**Nuclear transcription factor Y subunit gamma (Nfyc) in Rattus norvegicus**

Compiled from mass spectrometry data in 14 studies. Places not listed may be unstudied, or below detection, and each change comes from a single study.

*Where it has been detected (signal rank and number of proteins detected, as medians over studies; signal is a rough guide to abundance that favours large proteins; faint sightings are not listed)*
  ovary  #1500 of 2400 (1 study)
  prostate  #2100 of 3900 (1 study)
  glomerulus  #2700 of 6200 (1 study)
  atrial cardiomyocytes  #2700 of 4400 (1 study)
  INS-1E cells  #4100 of 10000 (1 study)
  heart  #3500 of 6700 (1 study)
  cardiomyocytes  #2800 of 4000 (1 study)
  heart primordium  #4100 of 7200 (1 study)
  NR8383 cells  #3800 of 6000 (1 study)
  neurointermediate lobe of pituitary  #4200 of 7400 (2 studies, 4200 to 4300)
  primitive heart tube  #4600 of 7100 (1 study)
  bone marrow mesenchymal stromal cells  #5000 of 7300 (1 study)
  hippocampus  #5700 of 8900 (2 studies, 5600 to 5900)

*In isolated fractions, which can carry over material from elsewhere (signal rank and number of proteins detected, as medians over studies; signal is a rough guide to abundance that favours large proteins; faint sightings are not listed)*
  INS-1E cells, nucleus  #1800 of 9300 (1 study)

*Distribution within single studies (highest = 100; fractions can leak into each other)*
  fractions of INS-1E cells: nucleus 100, cytoplasm 27, whole 24, membranes 8

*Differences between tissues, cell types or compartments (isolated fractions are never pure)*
  Rattus norvegicus INS-1E cells | membrane fraction vs total lysate | 3.3x lower (n=3)
  Rattus norvegicus INS-1E cells | nucleus vs total lysate | 3.9x higher (n=3)
  Rattus norvegicus | tubules vs glomeruli, after ex vivo perifusion | 36x lower (n=3)